**Cyclin-dependent kinase 13 (CDK13), Homo sapiens [Q14004] (entries 1 to 227 of 455)**

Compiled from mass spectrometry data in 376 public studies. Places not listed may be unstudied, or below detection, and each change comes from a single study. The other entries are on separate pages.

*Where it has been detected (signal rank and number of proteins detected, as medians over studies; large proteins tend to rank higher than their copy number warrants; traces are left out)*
• THP-1 macrophages: rank 660 of 5500 (3 studies, 620 to 2600)
• IMR-90 cells: rank 900 of 8500 (1 study)
• NCI-H2030 cells: rank 1300 of 6200 (1 study)
• SEM cells: rank 1500 of 8100 (1 study)
• KBM-7 cells: rank 1700 of 7500 (1 study)
• BT-20 cells: rank 1800 of 8100 (1 study)
• ARPE-19 cells: rank 1900 of 8300 (1 study)
• SCC13 cells: rank 1400 of 4400 (1 study)
• iPSC-derived neural stem cells (Homo sapiens with Dengue virus): rank 820 of 1500 (1 study)
• D283 Med cells: rank 2100 of 9600 (1 study)
• iPSC-derived neural stem cells: rank 850 of 1500 (1 study)
• SNU-C5 cells (Homo sapiens with Escherichia coli): rank 2100 of 9100 (1 study)
• lymphoma cell lines: rank 2200 of 9100 (1 study)
• embryoid bodies: rank 2000 of 7200 (1 study)
• embryonic stem cells: rank 2200 of 9000 (3 studies, 1400 to 3500)
• OCI-Ly1 cells: rank 2100 of 7900 (1 study)
• iPSC-derived neural stem cells (Homo sapiens with Zika virus): rank 940 of 1500 (1 study)
• SNU-C5 cells: rank 2200 of 8000 (1 study)
• MAST109 cells: rank 2300 of 8700 (1 study)
• germinal vesicle oocytes: rank 1900 of 6000 (1 study)
• fibroblasts (Homo sapiens with Human betaherpesvirus 5): rank 2100 of 6900 (1 study)
• testis: rank 1100 of 2000 (1 study)
• head and neck squamous cell carcinoma tumor: rank 2500 of 9200 (1 study)
• Merkel cell carcinoma xenograft tumor (Homo sapiens with Mus musculus): rank 2800 of 11000 (1 study)
• cancer cell lines: rank 2300 of 7300 (1 study)
• HT-29 cells: rank 2600 of 9100 (3 studies, 2400 to 5200)
• Panc 10.05 cells: rank 2000 of 5500 (1 study)
• iPSC-derived retinal pigment epithelium: rank 2400 of 7600 (1 study)
• Mast97 cells: rank 2600 of 8700 (1 study)
• HaCaT cells (Homo sapiens with Human alphaherpesvirus 1): rank 2100 of 5800 (1 study)
• kidney tubular epithelial cells: rank 2700 of 9200 (1 study)
• VCaP cells: rank 2400 of 7100 (1 study)
• 2-cell embryo: rank 2200 of 6100 (1 study)
• hESC-derived organoids: rank 2400 of 7200 (1 study)
• TIG-3 cells: rank 2300 of 6700 (1 study)
• KCNR cells: rank 2700 of 8700 (1 study)
• SW1990 cells: rank 2400 of 7000 (1 study)
• JJN-3 cells: rank 2700 of 8400 (1 study)
• KM12 cells: rank 2200 of 5500 (2 studies, 1200 to 3100)
• NCI-H929 cells: rank 2700 of 8500 (1 study)
• cervical squamous cell carcinoma cells: rank 2400 of 6300 (1 study)
• urothelial cells: rank 2600 of 7500 (1 study)
• HFFF-TERT fibroblasts: rank 2500 of 6900 (2 studies, 2000 to 3100)
• A549-ACE2 cells: rank 2400 of 6300 (1 study)
• NCI-H1568 cells: rank 2600 of 7200 (1 study)
• A549-ACE2 cells (Homo sapiens with Severe acute respiratory syndrome coronavirus 2): rank 2400 of 6300 (1 study)
• HFFF-TERT fibroblasts (Homo sapiens with Vaccinia virus): rank 2600 of 6900 (2 studies, 2000 to 3200)
• DLD-1 cells: rank 2700 of 7800 (4 studies, 1800 to 5400)
• THP-1 macrophages (Homo sapiens with Vaccinia virus): rank 2600 of 7200 (1 study)
• KM12L4a cells: rank 2300 of 5600 (1 study)
• N/TERT-1 keratinocytes: rank 2600 of 6900 (1 study)
• urothelial cells (Homo sapiens with BK polyomavirus): rank 2700 of 7500 (1 study)
• hCMEC/D3 cells: rank 1800 of 3200 (1 study)
• MDA-MB-468 cells: rank 2600 of 6700 (3 studies, 2400 to 3800)
• HFFF-TERT fibroblasts (Homo sapiens with Human betaherpesvirus 5): rank 2600 of 7000 (2 studies, 2600 to 2700)
• renal proximal tubular epithelial cells (Homo sapiens with BK polyomavirus): rank 2800 of 7500 (1 study)
• breast: rank 2500 of 5900 (1 study)
• renal proximal tubular epithelial cells: rank 2800 of 7500 (1 study)
• SK-MEL-28 cells: rank 3400 of 11000 (1 study)
• AML cells: rank 2500 of 6000 (3 studies, 1300 to 4000)
• HFFF-TERT fibroblasts (Homo sapiens with human cytomegalovirus): rank 2500 of 5800 (1 study)
• MIA PaCa-2 cells: rank 2600 of 6100 (6 studies, 1500 to 3800)
• MEL202 R625G-DEG cells: rank 2900 of 7900 (1 study)
• HMC3 cells: rank 3000 of 8200 (1 study)
• A549 cells (Homo sapiens with Influenza A virus): rank 3200 of 8800 (2 studies, 2000 to 4300)
• fibroblasts (Homo sapiens with human cytomegalovirus): rank 2800 of 6600 (1 study)
• iPSC-derived neural cells: rank 3100 of 8300 (1 study)
• proximal tubular epithelial cells: rank 2700 of 6400 (1 study)
• MD55A3 cells: rank 3000 of 7700 (1 study)
• SK-BR-3 cells: rank 2600 of 5700 (2 studies, 2200 to 2900)
• Ewing sarcoma cells: rank 2900 of 7300 (1 study)
• U937 cells: rank 2700 of 6100 (4 studies, 1900 to 3400)
• ML-2 cells: rank 2700 of 5800 (1 study)
• glioma stem cells: rank 3200 of 8500 (2 studies, 2800 to 3700)
• AsPC-1 cells: rank 2900 of 6700 (1 study)
• NB4 cells: rank 2700 of 6000 (1 study)
• induced pluripotent stem cells: rank 3100 of 7900 (8 studies, middle half 2700 to 4200)
• RPE-1 cells: rank 2400 of 4600 (1 study)
• SW480 cells: rank 3100 of 7900 (5 studies, 2300 to 4500)
• fibroblasts: rank 3000 of 7300 (3 studies, 3000 to 3100)
• fibroblasts (Homo sapiens with Murine respirovirus): rank 3000 of 7300 (1 study)
• BT-474 cells: rank 2800 of 6100 (3 studies, 2100 to 5100)
• T-ALL cells: rank 3100 of 7500 (1 study)
• SF188 cells: rank 1900 of 2800 (1 study)
• 1321N1 cells: rank 3800 of 11000 (1 study)
• cortical organoids: rank 2900 of 6100 (1 study)
• KYSE-270 cells: rank 3400 of 8300 (1 study)
• SUM159PT cells: rank 3000 of 6400 (3 studies, 2600 to 3800)
• AC16 cells (Homo sapiens with Severe acute respiratory syndrome coronavirus 2): rank 2500 of 4400 (1 study)
• SU.86.86 cells: rank 3300 of 7900 (1 study)
• OCI-AML5 cells: rank 2900 of 5900 (1 study)
• DAOY cells: rank 3200 of 7000 (1 study)
• Mono-Mac-6 cells: rank 2900 of 6000 (1 study)
• Kasumi-1 cells: rank 2700 of 5000 (2 studies, 2200 to 3200)
• A-498 cells: rank 3300 of 7400 (1 study)
• patient-derived glioblastoma cells: rank 2400 of 4100 (1 study)
• PANC-1 cells: rank 3200 of 7200 (4 studies, 2100 to 4000)
• A2780 cells: rank 3300 of 7600 (2 studies, 3100 to 3600)
• pancreas: rank 3100 of 6200 (1 study)
• U1 cells (Homo sapiens with Human immunodeficiency virus 1): rank 3100 of 6400 (1 study)
• hTERT RPE-1 cells: rank 3400 of 7800 (2 studies, 2700 to 4200)
• pancreatic neuroendocrine neoplasm: rank 3300 of 7000 (1 study)
• Ewing sarcoma xenograft tumors (Homo sapiens with Mus musculus): rank 2900 of 5600 (1 study)
• HEK293T cells: rank 3300 of 7100 (19 studies, middle half 2500 to 3900)
• OCI-AML2 cells: rank 2800 of 5200 (2 studies, 2800 to 2900)
• NALM-6 cells: rank 3600 of 8100 (1 study)
• CD4+ T cells: rank 3500 of 7700 (2 studies, 3200 to 3800)
• PL-21 cells: rank 3000 of 5700 (1 study)
• EOL-1 cells: rank 3100 of 5900 (1 study)
• Hep3B2.1-7 cells: rank 3200 of 6600 (1 study)
• MM6 cells: rank 3100 of 5900 (1 study)
• NLF cells: rank 2400 of 3600 (1 study)
• Hs 578T cells: rank 3000 of 5600 (2 studies, 2900 to 3200)
• OCI-AML3 cells: rank 2900 of 5200 (2 studies, 2900 to 3000)
• Ramos cells: rank 3300 of 6600 (3 studies, 880 to 3800)
• BE(2)-C cells: rank 3000 of 5400 (2 studies, 840 to 5200)
• MDA-MB-231-LM2 cells: rank 3100 of 5600 (1 study)
• PSN1 cells: rank 3900 of 8900 (1 study)
• Huh7 cells (Homo sapiens with Severe acute respiratory syndrome coronavirus 2): rank 3600 of 7600 (1 study)
• HT-1080 cells: rank 3700 of 8200 (1 study)
• dermal fibroblasts: rank 3200 of 5900 (1 study)
• HEK293 cells: rank 3500 of 7200 (17 studies, middle half 2800 to 4300)
• A431 cells: rank 3700 of 8000 (2 studies, 2100 to 5400)
• peripheral blood AML blasts: rank 3100 of 5500 (1 study)
• CD34+ hematopoietic stem/progenitor cells: rank 3500 of 7000 (1 study)
• peripheral blood leukemia cells: rank 3100 of 5600 (3 studies, 1900 to 3800)
• foreskin fibroblasts: rank 3600 of 7200 (1 study)
• K562 cells: rank 3500 of 7100 (11 studies, middle half 3200 to 4300)
• NT2-D1 cells: rank 2900 of 4800 (1 study)
• mesenchymal stem cells: rank 3500 of 6900 (2 studies, 3200 to 3800)
• KG-1a cells: rank 3300 of 6000 (1 study)
• 293T cells: rank 3700 of 7600 (1 study)
• Flp-In T-REx 293 cells: rank 3900 of 8300 (1 study)
• Huh7 cells (Homo sapiens with MERS coronavirus): rank 3500 of 6900 (1 study)
• MDA-MB-231 cells: rank 3600 of 7000 (9 studies, middle half 3200 to 4000)
• GSC456 glioblastoma stem cells: rank 3600 of 7000 (1 study)
• A549 cells (Homo sapiens with Severe acute respiratory syndrome coronavirus 2): rank 3300 of 6000 (2 studies, 2600 to 4100)
• SW1463 cells: rank 4000 of 8600 (1 study)
• SET-2 cells: rank 3300 of 5900 (1 study)
• HCCLM3 cells: rank 3300 of 5800 (1 study)
• 293T cells (Homo sapiens with Severe acute respiratory syndrome coronavirus 2): rank 3800 of 7600 (1 study)
• LS180 cells: rank 4500 of 11000 (1 study)
• neural stem cells: rank 4000 of 8400 (2 studies, 3300 to 4700)
• iPSC-derived neurons: rank 3600 of 6900 (3 studies, 1800 to 4100)
• HCT116 cells: rank 4000 of 8300 (5 studies, 3200 to 4700)
• iPSC-derived neuronal cells: rank 3800 of 7600 (1 study)
• Huh7 cells (Homo sapiens with SARS coronavirus): rank 3500 of 6500 (1 study)
• cultured breast cell line: rank 3700 of 6900 (1 study)
• THP-1 cells: rank 3500 of 6200 (6 studies, 2200 to 4100)
• iPSC-derived cardiomyocytes: rank 3600 of 6500 (3 studies, 2800 to 4400)
• HepG2 cells: rank 4000 of 8200 (9 studies, middle half 3500 to 5000)
• peripheral blood mononuclear cells: rank 3400 of 5900 (1 study)
• COR-L24 cells: rank 4100 of 8500 (1 study)
• MM.1S cells: rank 3700 of 7000 (3 studies, 3200 to 4100)
• HLE-B3 cells: rank 3000 of 4600 (1 study)
• colorectal cancer organoids: rank 3500 of 6200 (1 study)
• SH-SY5Y cells: rank 4000 of 8000 (10 studies, middle half 1500 to 4600)
• SNU-423 cells: rank 3700 of 6600 (1 study)
• H4 cells: rank 3300 of 5100 (1 study)
• iPSC-derived astrocytes (Homo sapiens with JC polyomavirus): rank 4000 of 7600 (1 study)
• T47D cells: rank 3600 of 6200 (2 studies, 2800 to 4400)
• HaCaT cells: rank 4200 of 8400 (3 studies, 2200 to 5600)
• HEK293 Flp-In cells: rank 4200 of 8400 (1 study)
• PLB-985 cells: rank 3600 of 5900 (1 study)
• A549 cells (Homo sapiens with Human adenovirus C serotype 5): rank 3500 of 5600 (1 study)
• GAMG cells: rank 4000 of 7400 (1 study)
• RC-K8 cells: rank 4100 of 7800 (1 study)
• HEK293T cells (Homo sapiens with Severe acute respiratory syndrome coronavirus 2): rank 3400 of 5200 (1 study)
• induced neurons: rank 4100 of 7600 (3 studies, 2300 to 4900)
• iPSC-derived microglia: rank 3800 of 6500 (1 study)
• LM2 cells: rank 4000 of 7400 (1 study)
• trophectoderm-like cells: rank 4400 of 8600 (1 study)
• Huh7 cells: rank 4100 of 7600 (5 studies, 3300 to 6700)
• TEX cells: rank 3900 of 6800 (1 study)
• A375 cells: rank 4100 of 7400 (4 studies, 3200 to 4700)
• SKM-1 cells: rank 3700 of 6000 (1 study)
• A549 cells: rank 4000 of 7300 (13 studies, middle half 3900 to 4500)
• valve interstitial cells: rank 4100 of 7600 (1 study)
• Jurkat cells: rank 4100 of 7500 (8 studies, middle half 3200 to 4500)
• HEL92.1.7 cells: rank 3600 of 5800 (1 study)
• Calu-3 cells (Homo sapiens with Severe acute respiratory syndrome coronavirus 2): rank 4100 of 7500 (2 studies, 3100 to 5100)
• 1BR3-hTERT cells: rank 4100 of 7400 (1 study)
• HFFF2 cells: rank 3900 of 6700 (1 study)
• breast tumor: rank 3900 of 6700 (1 study)
• MRC-5 cells (Homo sapiens with Simian adenovirus Y25 with Severe acute respiratory syndrome coronavirus 2): rank 3700 of 5900 (1 study)
• gastric cancer cell lines: rank 4200 of 7500 (1 study)
• ovarian tumor: rank 4100 of 7300 (1 study)
• CD4+CCR6+ T cells: rank 3400 of 5000 (1 study)
• KG-1 cells: rank 3800 of 6000 (1 study)
• liver sinusoidal endothelial cells: rank 4000 of 6800 (1 study)
• MCF7 and T47D cells: rank 4200 of 7400 (1 study)
• A549 cells (Homo sapiens with Influenza B virus): rank 3600 of 5300 (1 study)
• MV4-11 cells: rank 4000 of 6700 (5 studies, 2200 to 4800)
• OV231 cells: rank 4200 of 7200 (1 study)
• MCF-7 cells: rank 4200 of 7300 (14 studies, middle half 3500 to 4500)
• MOLM-13 cells: rank 4300 of 7600 (2 studies, 3200 to 5300)
• SD-1 cells: rank 3700 of 5700 (1 study)
• SW620 cells: rank 4200 of 7300 (2 studies, 4000 to 4500)
• EBC-1 cells: rank 4200 of 7100 (1 study)
• HFFF2 cells (Homo sapiens with Human betaherpesvirus 5): rank 4100 of 6800 (1 study)
• ovarian clear cell carcinoma cells: rank 3900 of 6100 (1 study)
• A549 cells (Homo sapiens with Simian adenovirus Y25 with Severe acute respiratory syndrome coronavirus 2): rank 4000 of 6400 (1 study)
• luminal progenitor cells: rank 3800 of 5800 (1 study)
• T cells: rank 3700 of 5400 (1 study)
• naive T cells: rank 3700 of 5400 (1 study)
• MRC-5 cells: rank 3900 of 5900 (1 study)
• JeKo-1 cells: rank 3700 of 5500 (1 study)
• OPM-2 cells: rank 4500 of 8100 (1 study)
• RKO cells: rank 4300 of 7300 (3 studies, 4100 to 4800)
• LP-1 cells: rank 4600 of 8100 (1 study)
• HAP1 cells: rank 4600 of 8100 (4 studies, 4200 to 5100)
• OVCAR-3 cells: rank 4700 of 8700 (2 studies, 3600 to 5900)
• tumor: rank 4000 of 6200 (1 study)
• GP2d cells: rank 4000 of 6200 (1 study)
• U-87 MG cells: rank 4400 of 7400 (1 study)
• Ishikawa cells: rank 4200 of 6800 (1 study)
• HPAC cells: rank 4000 of 6100 (1 study)
• microglia: rank 4400 of 7200 (1 study)
• cultured cancer cells: rank 4800 of 8300 (1 study)
• SIG-M5 cells: rank 4000 of 5800 (1 study)
• ME-1 cells: rank 4000 of 5800 (1 study)
• Flp-In 293 cells: rank 4600 of 7700 (1 study)
• K029A cells: rank 4300 of 6600 (1 study)
• LNCaP AI cells: rank 4300 of 6700 (1 study)
• NCI-H660 cells: rank 5200 of 9500 (1 study)
• MCF10A cells: rank 4400 of 6800 (4 studies, 2700 to 5800)
• KM12SM cells: rank 4400 of 6700 (1 study)